Gelsolin (GSN) in Chlorocebus sabaeus [A0A0D9RLH2]

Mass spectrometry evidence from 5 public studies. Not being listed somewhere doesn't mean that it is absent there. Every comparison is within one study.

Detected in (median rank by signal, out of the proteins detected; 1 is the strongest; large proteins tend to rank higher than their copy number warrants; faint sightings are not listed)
  Vero E6 cells (Chlorocebus sabaeus with Severe acute respiratory syndrome coronavirus 2): #290 of 4300 (4 studies, 90 to 910)
  Vero E6 cells: #590 of 5100 (2 studies, 270 to 920)
  COS-7 cells: #760 of 7900 (1 study)